hdfR (HTH-type transcriptional regulator HdfR), Escherichia coli [P0A8R9]

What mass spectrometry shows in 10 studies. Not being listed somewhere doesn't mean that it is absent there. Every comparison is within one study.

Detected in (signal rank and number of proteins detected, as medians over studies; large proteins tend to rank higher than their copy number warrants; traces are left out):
cultured cells | #1400 of 2300 (5 studies, 970 to 1500)
cultured cells (Escherichia coli with Escherichia virus T7) | #1800 of 2700 (1 study)

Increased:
hfq deletion vs wild type — Escherichia coli K-12 MG1655 cells grown in Gutnick minimal medium and nitrogen-starved for 24 h — 1.3x (n=3)

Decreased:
periplasmic hGH production (OmpA signal peptide) vs empty vector — Escherichia coli W3110 Δrha cells carrying a rhamnose-inducible expression vector, grown in LB — quantified only in empty vector (n=3)
nitroxoline-resistant mutant M10 vs wild type — Escherichia coli ATCC 25922 grown to early stationary phase in Mueller-Hinton broth — 1.7x (n=4)

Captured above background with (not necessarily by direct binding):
Resc4 pull-down vs column without bait — soluble lysate of Escherichia coli on Ni-NTA columns — quantified only in Resc4 bait (n=2)
DXPS pull-down vs blank control — pull-downs from Escherichia coli MG1655 lysate with His-tag immobilized DXPS — 2.4x (n=3, technical repeats)